**Proteome of mitochondria isolated from wild-type mouse hearts (1 to 399 of 1997)**

Mitochondria were isolated from the hearts of wild-type mice by differential centrifugation and their proteins measured by label-free mass spectrometry. The study examines how small mitochondrial proteins help assemble complex III of the respiratory chain, whose core subunit, cytochrome b, is encoded by mitochondrial DNA. These wild-type hearts served as the reference for a knockout comparison.

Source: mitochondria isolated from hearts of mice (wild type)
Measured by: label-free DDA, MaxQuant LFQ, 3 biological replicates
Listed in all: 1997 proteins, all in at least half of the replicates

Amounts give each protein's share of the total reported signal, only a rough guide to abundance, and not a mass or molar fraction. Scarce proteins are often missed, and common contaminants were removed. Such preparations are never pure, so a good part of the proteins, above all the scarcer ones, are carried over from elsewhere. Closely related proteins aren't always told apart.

1. Atp5f1b: 40000 ppm, annotated in: mitochondrion
2. Atp5f1a: 38000 ppm, annotated in: mitochondrion and cell membrane
3. Slc25a4: 34000 ppm, annotated in: mitochondrion and membrane
4. Actg1: 23000 ppm, annotated in: cytoplasm and cytoskeleton
5. Hadha: 19000 ppm, annotated in: mitochondrion
6. Mtco2: 14000 ppm, annotated in: mitochondrion
7. Hadhb: 13000 ppm, annotated in: mitochondrion and endoplasmic reticulum
8. Atp2a2: 13000 ppm, annotated in: endoplasmic reticulum and sarcoplasmic reticulum membrane
9. Mdh2: 13000 ppm, annotated in: mitochondrion
10. Idh2: 11000 ppm, annotated in: mitochondrion
11. Aco2: 11000 ppm, annotated in: mitochondrion
12. Myh9: 11000 ppm, annotated in: cytoplasm and cytoskeleton
13. Vdac1: 9100 ppm, annotated in: mitochondrion and cell membrane
14. Acsl1: 8300 ppm, annotated in: mitochondrion and peroxisome
15. Cox4i1: 8200 ppm, annotated in: mitochondrion
16. Myl3: 8100 ppm
17. Uqcrc1: 7600 ppm, annotated in: mitochondrion
18. Cox5a: 7400 ppm, annotated in: mitochondrion
19. Sdha: 7300 ppm, annotated in: mitochondrion
20. Ndufs1: 7100 ppm, annotated in: mitochondrion
21. Uqcrc2: 6300 ppm, annotated in: mitochondrion
22. Cox5b: 6000 ppm, annotated in: mitochondrion
23. Hist1h2bp/H2bc12/H2bc4/…: 6000 ppm, annotated in: nucleus and chromosome
24. Actc1: 5800 ppm, annotated in: cytoplasm and cytoskeleton
25. Flna: 5700 ppm, annotated in: cytoplasm and cell cortex
26. Sdhb: 5700 ppm, annotated in: mitochondrion
27. Atp5po: 5600 ppm, annotated in: mitochondrion
28. Ndufa4: 5600 ppm, annotated in: mitochondrion
29. Ckmt2: 5500 ppm, annotated in: mitochondrion
30. Acaa2: 5100 ppm, annotated in: mitochondrion
31. Acadvl: 5100 ppm, annotated in: mitochondrion
32. Slc25a5: 5000 ppm, annotated in: mitochondrion and membrane
33. Cs: 5000 ppm, annotated in: mitochondrion
34. Atp5pd: 4900 ppm, annotated in: mitochondrion
35. Tpm1: 4700 ppm, annotated in: cytoplasm and cytoskeleton
36. Etfa: 4700 ppm, annotated in: mitochondrion
37. Cyc1: 4600 ppm, annotated in: mitochondrion
38. Immt: 4400 ppm, annotated in: mitochondrion
39. Myl2: 4300 ppm, annotated in: cytoplasm and myofibril
40. Slc25a3: 4200 ppm, annotated in: mitochondrion
41. Etfdh: 4200 ppm, annotated in: mitochondrion
42. Cox6c: 4100 ppm, annotated in: mitochondrion
43. Cox6b1: 4000 ppm, annotated in: mitochondrion
44. Cycs: 3900 ppm, annotated in: mitochondrion
45. Atp5pf: 3900 ppm, annotated in: mitochondrion
46. Got2: 3800 ppm, annotated in: mitochondrion and cell membrane
47. Etfb: 3700 ppm, annotated in: mitochondrion
48. Vdac2: 3600 ppm, annotated in: mitochondrion and membrane
49. Atp5pb: 3600 ppm, annotated in: mitochondrion
50. Uqcrb: 3500 ppm, annotated in: mitochondrion
51. Mybpc3: 3500 ppm
52. Ndufa10: 3500 ppm, annotated in: mitochondrion
53. Ogdh: 3500 ppm, annotated in: mitochondrion and nucleus
54. Ndufv1: 3500 ppm, annotated in: mitochondrion
55. Myh4: 3400 ppm, annotated in: cytoplasm and myofibril
56. Actn2: 3400 ppm, annotated in: cytoplasm and myofibril
57. Hspd1: 3300 ppm, annotated in: mitochondrion
58. Epb41: 3300 ppm, annotated in: nucleus and cytoplasm
59. Ndufs3: 3100 ppm, annotated in: mitochondrion
60. Atp5me: 2900 ppm, annotated in: mitochondrion
61. Tnni3: 2900 ppm
62. Ndufa9: 2900 ppm, annotated in: mitochondrion
63. Atp5f1d: 2700 ppm, annotated in: mitochondrion
64. Idh3a: 2700 ppm, annotated in: mitochondrion
65. Atp5f1c: 2700 ppm, annotated in: mitochondrion
66. Slc25a12: 2700 ppm, annotated in: mitochondrion
67. Acat1: 2700 ppm, annotated in: mitochondrion
68. Acadl: 2600 ppm, annotated in: mitochondrion
69. Ndufs2: 2600 ppm, annotated in: mitochondrion
70. Cox7a1: 2500 ppm, annotated in: mitochondrion
71. Tnnt2: 2500 ppm
72. Cpt1b: 2500 ppm, annotated in: mitochondrion
73. Mpc2: 2400 ppm, annotated in: mitochondrion
74. Aldoa: 2400 ppm, annotated in: cytoplasm and myofibril
75. Atp1a1: 2400 ppm, annotated in: cell membrane and basolateral cell membrane
76. Sptan1: 2300 ppm, annotated in: cytoplasm and cytoskeleton
77. Fh: 2200 ppm, annotated in: mitochondrion and cytoplasm
78. Uqcrfs1: 2200 ppm, annotated in: mitochondrion
79. Acadm: 2200 ppm, annotated in: mitochondrion
80. Ndufs7: 2200 ppm, annotated in: mitochondrion
81. H4c1: 2100 ppm, annotated in: nucleus and chromosome
82. Srl: 2100 ppm, annotated in: sarcoplasmic reticulum lumen and sarcoplasmic reticulum membrane
83. Decr1: 2100 ppm, annotated in: mitochondrion
84. Ndufb10: 2100 ppm, annotated in: mitochondrion
85. Ndufs8: 2000 ppm, annotated in: mitochondrion
86. Tpm3: 2000 ppm, annotated in: cytoplasm and cytoskeleton
87. Mb: 2000 ppm, annotated in: cytoplasm and sarcoplasm
88. Sucla2: 2000 ppm, annotated in: mitochondrion
89. Cd36: 1900 ppm, annotated in: cell membrane and apical cell membrane
90. Epb42: 1900 ppm, annotated in: cell membrane and cytoplasm
91. Myh11: 1900 ppm, annotated in: melanosome and cytoplasm
92. Dlat: 1900 ppm, annotated in: mitochondrion
93. Eef1a1: 1900 ppm, annotated in: cytoplasm and nucleus
94. Des: 1900 ppm, annotated in: cytoplasm and myofibril
95. Atp5mf: 1900 ppm, annotated in: mitochondrion
96. Fgb: 1900 ppm, annotated in: secreted
97. Mtatp8: 1900 ppm, annotated in: mitochondrion
98. H3-3a/H3-5/H3c1: 1900 ppm, annotated in: nucleus and chromosome
99. Fga: 1900 ppm, annotated in: secreted
100. Aldh2: 1900 ppm, annotated in: mitochondrion
101. Ndufa13: 1900 ppm, annotated in: mitochondrion and nucleus
102. Ndufs6: 1800 ppm, annotated in: mitochondrion
103. Uqcrq: 1800 ppm, annotated in: mitochondrion
104. Ndufa12: 1800 ppm, annotated in: mitochondrion
105. Myl7: 1800 ppm
106. Hspa8: 1800 ppm, annotated in: cytoplasm and melanosome
107. Fgg: 1700 ppm, annotated in: secreted
108. Vim: 1700 ppm, annotated in: cytoplasm and cytoskeleton
109. Mpp1: 1700 ppm, annotated in: cell membrane and cell projection
110. Phb1: 1700 ppm, annotated in: mitochondrion and nucleus
111. Pdhb: 1700 ppm, annotated in: mitochondrion
112. Dld: 1700 ppm, annotated in: mitochondrion and nucleus
113. Myl6: 1600 ppm
114. Atp5mg: 1600 ppm, annotated in: mitochondrion
115. Gapdh: 1600 ppm, annotated in: cytoplasm and cytosol
116. Tnnc1: 1600 ppm
117. Ndufa8: 1600 ppm, annotated in: mitochondrion
118. Ndufs5: 1600 ppm, annotated in: mitochondrion
119. Crat: 1600 ppm, annotated in: endoplasmic reticulum and peroxisome
120. Tufm: 1500 ppm, annotated in: mitochondrion
121. Ndufb3: 1500 ppm, annotated in: mitochondrion
122. Ndufv2: 1500 ppm, annotated in: mitochondrion
123. Sptbn1: 1500 ppm, annotated in: cytoplasm and cytoskeleton
124. Pdha1: 1500 ppm, annotated in: mitochondrion
125. Vdac3: 1500 ppm, annotated in: mitochondrion and membrane
126. Uqcrh: 1400 ppm, annotated in: mitochondrion
127. Ndufs4: 1400 ppm, annotated in: mitochondrion
128. Hspa9: 1400 ppm, annotated in: mitochondrion and nucleus
129. Myl4: 1400 ppm
130. Ndufa5: 1300 ppm, annotated in: mitochondrion
131. Hk1: 1300 ppm, annotated in: mitochondrion and cytoplasm
132. Tln1: 1300 ppm, annotated in: cell projection and ruffle membrane
133. Atp5mj: 1300 ppm, annotated in: mitochondrion
134. Nnt: 1300 ppm, annotated in: mitochondrion
135. Sod2: 1300 ppm, annotated in: mitochondrion
136. H1-2/H1-3: 1300 ppm, annotated in: nucleus and chromosome
137. Hadh: 1300 ppm, annotated in: mitochondrion and nucleus
138. Cpt2: 1200 ppm, annotated in: mitochondrion
139. Ndufb8: 1200 ppm, annotated in: mitochondrion
140. Ndufc2: 1200 ppm, annotated in: mitochondrion
141. Cryab: 1200 ppm, annotated in: cytoplasm and cytosol
142. Hist1h2ap/Hist1h2ao/Hist1h2an/…: 1200 ppm, annotated in: nucleus and chromosome
143. Bsg: 1200 ppm, annotated in: cell membrane and photoreceptor inner segment
144. Eci1: 1100 ppm, annotated in: mitochondrion
145. Chchd3: 1100 ppm, annotated in: mitochondrion and cytoplasm
146. Ech1: 1100 ppm, annotated in: mitochondrion and peroxisome
147. Myom1: 1100 ppm, annotated in: cytoplasm and myofibril
148. Prdx3: 1100 ppm, annotated in: mitochondrion and cytoplasm
149. Hspa5: 1100 ppm, annotated in: endoplasmic reticulum and melanosome
150. Ndufb4: 1000 ppm, annotated in: mitochondrion
151. Fabp3: 1000 ppm, annotated in: cytoplasm
152. Slc25a13: 1000 ppm, annotated in: mitochondrion
153. Dsp: 1000 ppm, annotated in: cell junction and desmosome
154. Slc25a20: 1000 ppm, annotated in: mitochondrion
155. Ndufb7: 1000 ppm, annotated in: mitochondrion
156. Ndufa7: 1000 ppm, annotated in: mitochondrion
157. Prdx5: 990 ppm, annotated in: mitochondrion and cytoplasm
158. Ndufb9: 980 ppm, annotated in: mitochondrion
159. Ndufa2: 970 ppm, annotated in: mitochondrion
160. Vcl: 950 ppm, annotated in: cell membrane and cell junction
161. Rrbp1: 940 ppm, annotated in: endoplasmic reticulum
162. Ndufb5: 930 ppm, annotated in: mitochondrion
163. Ndufa3: 920 ppm, annotated in: mitochondrion
164. Slc25a11: 910 ppm, annotated in: mitochondrion
165. Cox7a2: 910 ppm, annotated in: mitochondrion
166. Hk2: 890 ppm, annotated in: mitochondrion and cytoplasm
167. Opa1: 890 ppm, annotated in: mitochondrion
168. Cox7c: 880 ppm, annotated in: mitochondrion
169. Nipsnap2: 880 ppm, annotated in: mitochondrion and cytoplasm
170. Echs1: 850 ppm, annotated in: mitochondrion
171. Oxct1: 840 ppm, annotated in: mitochondrion
172. Atp5mk: 830 ppm, annotated in: mitochondrion
173. Cav1: 830 ppm, annotated in: Golgi and cell membrane
174. Mdh1: 820 ppm, annotated in: cytoplasm and cytosol
175. Hspe1: 810 ppm, annotated in: mitochondrion
176. Ivd: 810 ppm, annotated in: mitochondrion
177. Ndufb11: 810 ppm, annotated in: mitochondrion
178. Tmod1: 810 ppm, annotated in: cytoplasm and cytoskeleton
179. Myl12b: 810 ppm
180. Apoo: 810 ppm, annotated in: mitochondrion and endoplasmic reticulum
181. Lmna: 780 ppm, annotated in: nucleus and nucleoplasm
182. Ryr2: 760 ppm, annotated in: sarcoplasmic reticulum membrane
183. Ckm: 760 ppm, annotated in: cytoplasm
184. Sdhc: 760 ppm, annotated in: mitochondrion
185. Ndufb6: 760 ppm, annotated in: mitochondrion
186. Itga2b: 730 ppm, annotated in: membrane
187. Tubb4b/Tubb4a: 720 ppm, annotated in: cytoplasm and cytoskeleton
188. Timm21: 720 ppm, annotated in: mitochondrion
189. Letm1: 720 ppm, annotated in: mitochondrion
190. Tf: 720 ppm, annotated in: secreted
191. Plec: 710 ppm, annotated in: cytoplasm and cytoskeleton
192. Tuba4a: 700 ppm, annotated in: cytoplasm and cytoskeleton
193. Aldh6a1: 700 ppm, annotated in: mitochondrion
194. Cisd1: 690 ppm, annotated in: mitochondrion
195. Itgb3: 690 ppm, annotated in: cell membrane and cell projection
196. Casq2: 690 ppm, annotated in: sarcoplasmic reticulum lumen
197. Samm50: 680 ppm, annotated in: mitochondrion and cytoplasm
198. Phb2: 670 ppm, annotated in: mitochondrion and cytoplasm
199. Gja1: 660 ppm, annotated in: cell membrane and cell junction
200. Aifm1: 660 ppm, annotated in: mitochondrion and cytoplasm
201. Ywhae: 660 ppm, annotated in: nucleus and cytoplasm
202. Eci2: 650 ppm, annotated in: mitochondrion and peroxisome
203. Rap1b: 650 ppm, annotated in: cell membrane and cytoplasm
204. Dlst: 630 ppm, annotated in: mitochondrion and nucleus
205. Dync1h1: 630 ppm, annotated in: cytoplasm and cytoskeleton
206. Gpd2: 630 ppm, annotated in: mitochondrion
207. Apoh: 620 ppm, annotated in: secreted
208. Add2: 620 ppm, annotated in: cytoplasm and cytoskeleton
209. Atp5if1: 620 ppm, annotated in: mitochondrion
210. Ldb3: 620 ppm, annotated in: cytoplasm and perinuclear region
211. Idh3g: 610 ppm, annotated in: mitochondrion
212. Maob: 610 ppm, annotated in: mitochondrion
213. Hsp90b1: 600 ppm, annotated in: endoplasmic reticulum and sarcoplasmic reticulum lumen
214. Ndufa6: 580 ppm, annotated in: mitochondrion
215. Acads: 580 ppm, annotated in: mitochondrion
216. Ehd2: 570 ppm, annotated in: cell membrane and membrane
217. Apool: 570 ppm, annotated in: mitochondrion
218. Ywhaz: 560 ppm, annotated in: cytoplasm and melanosome
219. Uqcr10: 560 ppm, annotated in: mitochondrion
220. Ndufab1: 560 ppm, annotated in: mitochondrion
221. Lrpprc: 550 ppm, annotated in: mitochondrion and nucleus
222. Myoz2: 550 ppm, annotated in: cytoplasm and myofibril
223. Calr: 530 ppm, annotated in: endoplasmic reticulum and cytoplasm
224. Dbt: 510 ppm, annotated in: mitochondrion
225. Ndrg2: 510 ppm, annotated in: cytoplasm and perinuclear region
226. Csrp3: 500 ppm, annotated in: nucleus and cytoplasm
227. Dmd: 500 ppm, annotated in: cell membrane and sarcolemma
228. Canx: 500 ppm, annotated in: endoplasmic reticulum and mitochondrion
229. Ndufa11: 490 ppm, annotated in: mitochondrion
230. Afg3l2: 490 ppm, annotated in: mitochondrion
231. Micos13: 490 ppm, annotated in: mitochondrion
232. Eno3: 490 ppm, annotated in: cytoplasm
233. Vwa8: 490 ppm, annotated in: mitochondrion
234. Suclg1: 480 ppm, annotated in: mitochondrion
235. Pkm: 480 ppm, annotated in: cytoplasm and nucleus
236. Prdx1: 470 ppm, annotated in: cytoplasm
237. Slc16a1: 470 ppm, annotated in: cell membrane and basolateral cell membrane
238. Ppia: 460 ppm, annotated in: cytoplasm and secreted
239. Acot13: 460 ppm, annotated in: cytoplasm and cytosol
240. Gatd3: 460 ppm, annotated in: mitochondrion
241. Hsp90ab1: 460 ppm, annotated in: cytoplasm and melanosome
242. Flnc: 440 ppm, annotated in: cytoplasm and membrane
243. Rab10: 440 ppm, annotated in: cytoplasmic vesicle membrane and Golgi
244. Dhrs4: 430 ppm, annotated in: peroxisome
245. Fbn1: 430 ppm, annotated in: secreted and extracellular space
246. C3: 430 ppm, annotated in: secreted and cell surface
247. Ldhb: 430 ppm, annotated in: cytoplasm and mitochondrion
248. Pdia3: 430 ppm, annotated in: endoplasmic reticulum and melanosome
249. Cavin1: 430 ppm, annotated in: membrane and caveola
250. Gsn: 420 ppm, annotated in: cytoplasm and cytoskeleton
251. Anxa2: 420 ppm, annotated in: secreted and extracellular space
252. Eef2: 420 ppm, annotated in: cytoplasm and nucleus
253. Actn1: 420 ppm, annotated in: cytoplasm and cytoskeleton
254. Coq9: 420 ppm, annotated in: mitochondrion
255. Naca: 420 ppm, annotated in: cytoplasm and nucleus
256. Glud1: 410 ppm, annotated in: mitochondrion and endoplasmic reticulum
257. Fhl2: 410 ppm, annotated in: cytoplasm and nucleus
258. Ehd4: 410 ppm, annotated in: early endosome membrane and recycling endosome membrane
259. Hsdl2: 410 ppm, annotated in: peroxisome and mitochondrion
260. Nebl: 400 ppm, annotated in: cytoplasm
261. Cyb5r3: 400 ppm, annotated in: endoplasmic reticulum and mitochondrion
262. Obscn: 390 ppm, annotated in: cytoplasm and myofibril
263. Scp2: 390 ppm, annotated in: cytoplasm and peroxisome
264. Dmtn: 390 ppm, annotated in: cytoplasm and cytosol
265. Pdlim5: 380 ppm, annotated in: postsynaptic density and presynapse
266. Ldha: 380 ppm, annotated in: cytoplasm
267. Pcca: 380 ppm, annotated in: mitochondrion
268. Prdx2: 370 ppm, annotated in: cytoplasm
269. Nppa: 360 ppm, annotated in: secreted and perikaryon
270. Cd47: 360 ppm, annotated in: cell membrane
271. Stom: 350 ppm, annotated in: cell membrane and cytoplasm
272. Add1: 350 ppm, annotated in: cytoplasm and cytoskeleton
273. Cat: 340 ppm, annotated in: peroxisome
274. Atp1b1: 340 ppm, annotated in: cell membrane and apical cell membrane
275. Pc: 340 ppm, annotated in: mitochondrion
276. Vcp: 340 ppm, annotated in: cytoplasm and cytosol
277. Cfl1: 340 ppm, annotated in: nucleus and cytoplasm
278. Rab11b/Rab11a: 340 ppm, annotated in: recycling endosome membrane and cytoplasmic vesicle
279. Mpc1: 340 ppm, annotated in: mitochondrion
280. Hnrnpk: 330 ppm, annotated in: cytoplasm and nucleus
281. Macrod1: 330 ppm, annotated in: nucleus
282. Atad1: 320 ppm, annotated in: mitochondrion and peroxisome
283. Acad10: 320 ppm
284. Trim72: 320 ppm, annotated in: cell membrane and sarcolemma
285. Ptges2: 320 ppm, annotated in: Golgi and nucleus
286. Hspg2: 320 ppm, annotated in: secreted and extracellular space
287. Hsd17b10: 310 ppm, annotated in: mitochondrion
288. Lonp1: 310 ppm, annotated in: mitochondrion
289. Slc43a1: 310 ppm, annotated in: cell membrane and apical cell membrane
290. Fabp4: 310 ppm, annotated in: cytoplasm and nucleus
291. Mtco1: 310 ppm, annotated in: mitochondrion
292. Lamc1: 310 ppm, annotated in: secreted and extracellular space
293. Mtch2: 300 ppm, annotated in: mitochondrion
294. Fermt3: 300 ppm, annotated in: cell projection and podosome
295. Gstk1: 300 ppm, annotated in: mitochondrion
296. Ilk: 300 ppm, annotated in: cell junction and focal adhesion
297. Pgk1: 290 ppm, annotated in: cytoplasm and cytosol
298. Pdhx: 290 ppm, annotated in: mitochondrion
299. P4hb: 290 ppm, annotated in: endoplasmic reticulum and melanosome
300. Atp2a3: 290 ppm, annotated in: endoplasmic reticulum and sarcoplasmic reticulum membrane
301. Bdh1: 290 ppm, annotated in: mitochondrion
302. Myl9: 290 ppm, annotated in: cytoplasm and cytoskeleton
303. Jup: 290 ppm, annotated in: cell junction and adherens junction
304. Mtnd5: 280 ppm, annotated in: mitochondrion
305. Rps27a/Uba52/Ubb/…: 280 ppm, annotated in: cytoplasm and nucleus
306. Myh14: 280 ppm
307. Ak2: 280 ppm, annotated in: mitochondrion
308. H1-0: 280 ppm, annotated in: nucleus and chromosome
309. Cse1l: 270 ppm, annotated in: cytoplasm and nucleus
310. Eno1: 270 ppm, annotated in: cytoplasm and cell membrane
311. Apoa1: 270 ppm, annotated in: secreted
312. Acss1: 260 ppm, annotated in: mitochondrion
313. Cavin2: 260 ppm, annotated in: cytoplasm and cytosol
314. Mccc2: 260 ppm, annotated in: mitochondrion
315. Psap: 260 ppm, annotated in: secreted and lysosome
316. Pygm: 260 ppm
317. Atp2b4: 260 ppm, annotated in: membrane and cell projection
318. Ppif: 260 ppm, annotated in: mitochondrion
319. Tpi1: 250 ppm, annotated in: cytoplasm
320. Coq8a: 250 ppm, annotated in: mitochondrion
321. Myo1c: 240 ppm, annotated in: cytoplasm and nucleus
322. Pfkm: 240 ppm, annotated in: cytoplasm and cell projection
323. Got1: 240 ppm, annotated in: cytoplasm
324. Lama2: 240 ppm, annotated in: secreted and extracellular space
325. Col6a1: 240 ppm, annotated in: secreted and extracellular space
326. Aldh1b1: 240 ppm, annotated in: mitochondrion
327. Plg: 230 ppm, annotated in: secreted
328. Vwf: 230 ppm, annotated in: secreted and extracellular space
329. Lmnb1: 230 ppm, annotated in: nucleus
330. Ighm: 230 ppm, annotated in: secreted and cell membrane
331. Anxa6: 230 ppm, annotated in: cytoplasm and melanosome
332. Mtx2: 230 ppm, annotated in: mitochondrion
333. Rpn1: 230 ppm, annotated in: endoplasmic reticulum
334. Ywhah: 230 ppm, annotated in: cytoplasm
335. Tpm4: 230 ppm, annotated in: cytoplasm and cytoskeleton
336. Ca2: 220 ppm, annotated in: cytoplasm and cell membrane
337. Hspb1: 220 ppm, annotated in: cytoplasm and nucleus
338. Thbs1: 220 ppm, annotated in: secreted and cell surface
339. Pccb: 220 ppm, annotated in: mitochondrion
340. Gnb1: 220 ppm
341. Gp1ba: 220 ppm, annotated in: membrane
342. Acot2/Acot1: 220 ppm, annotated in: mitochondrion
343. Bcat2: 220 ppm, annotated in: mitochondrion
344. Rpl7: 220 ppm, annotated in: cytoplasm
345. Timm50: 220 ppm, annotated in: mitochondrion
346. Prxl2a: 220 ppm, annotated in: cytoplasm and secreted
347. H1-5: 220 ppm, annotated in: nucleus and chromosome
348. Fn1: 210 ppm, annotated in: secreted and extracellular space
349. Mccc1: 210 ppm, annotated in: mitochondrion
350. Reep5: 210 ppm, annotated in: endoplasmic reticulum and sarcoplasmic reticulum membrane
351. Ces1d: 210 ppm, annotated in: endoplasmic reticulum and cytoplasm
352. Sorbs1: 210 ppm, annotated in: cell junction and adherens junction
353. Ppib: 210 ppm, annotated in: endoplasmic reticulum and melanosome
354. Ctsd: 210 ppm, annotated in: lysosome and melanosome
355. Ndufb1: 210 ppm, annotated in: mitochondrion
356. Aldh4a1: 210 ppm, annotated in: mitochondrion
357. Mtfp1: 200 ppm, annotated in: mitochondrion
358. Suclg2: 200 ppm, annotated in: mitochondrion
359. Capzb: 200 ppm, annotated in: cytoplasm and cytoskeleton
360. Ak3: 200 ppm, annotated in: mitochondrion
361. Cd9: 200 ppm, annotated in: cell membrane and membrane
362. Tuba1b: 200 ppm, annotated in: cytoplasm and cytoskeleton
363. Ablim1: 200 ppm, annotated in: cytoplasm and cytoskeleton
364. Plin4: 200 ppm, annotated in: cell membrane and cytoplasm
365. Aqp1: 200 ppm, annotated in: cell membrane
366. Actr3: 200 ppm, annotated in: cytoplasm and cytoskeleton
367. Nid1: 200 ppm, annotated in: secreted and extracellular space
368. Pgam2: 190 ppm
369. Pzp: 190 ppm, annotated in: secreted
370. Cfh: 190 ppm, annotated in: secreted
371. Tomm70: 190 ppm, annotated in: mitochondrion
372. Timm9: 190 ppm, annotated in: mitochondrion
373. Rpl6: 190 ppm, annotated in: cytoplasm and cytosol
374. Clybl: 190 ppm, annotated in: mitochondrion
375. Ctnna1: 190 ppm, annotated in: cytoplasm and cytoskeleton
376. Trap1: 190 ppm, annotated in: mitochondrion
377. Coro1a: 190 ppm, annotated in: cytoplasm and cytoskeleton
378. Gstm2: 190 ppm, annotated in: cytoplasm
379. Acad9: 190 ppm, annotated in: mitochondrion
380. Pfn1: 190 ppm, annotated in: cytoplasm and cytoskeleton
381. Tmem65: 190 ppm, annotated in: cell membrane and mitochondrion
382. Gnai2: 190 ppm, annotated in: cytoplasm and cytoskeleton
383. Ehd1: 190 ppm, annotated in: recycling endosome membrane and early endosome membrane
384. Rpl31: 190 ppm, annotated in: cytoplasm
385. Oat: 190 ppm, annotated in: mitochondrion
386. Mmut: 190 ppm, annotated in: mitochondrion and cytoplasm
387. Rac1/Rac3: 180 ppm, annotated in: cell membrane and melanosome
388. Hibch: 180 ppm, annotated in: mitochondrion
389. Itgb1: 180 ppm, annotated in: cell membrane and cell projection
390. Rsu1: 180 ppm
391. Agk: 180 ppm, annotated in: mitochondrion
392. Tfrc: 180 ppm, annotated in: cell membrane and melanosome
393. Cltc: 180 ppm, annotated in: cytoplasmic vesicle membrane and membrane
394. Sorbs2: 180 ppm, annotated in: cytoplasm and perinuclear region
395. Rab7a: 170 ppm, annotated in: cytoplasmic vesicle and phagosome membrane
396. Cdh13: 170 ppm, annotated in: cell membrane and cytoplasm
397. Pam: 170 ppm, annotated in: cytoplasmic vesicle and secretory vesicle membrane
398. Cyb5a: 170 ppm, annotated in: endoplasmic reticulum and microsome membrane
399. Csrp1: 170 ppm, annotated in: nucleus

Most of the abundant proteins belong to the ATP synthase, the ADP/ATP carrier, the respiratory complexes, the citric acid cycle and fatty acid beta-oxidation, which fits heart muscle's reliance on oxidative metabolism. The fraction is not pure: cardiac myosin-6, titin and other sarcomere proteins are prominent, as are erythrocyte spectrin, band 3, ankyrin and hemoglobin, showing carryover of myofibrils and red-cell membranes from the tissue.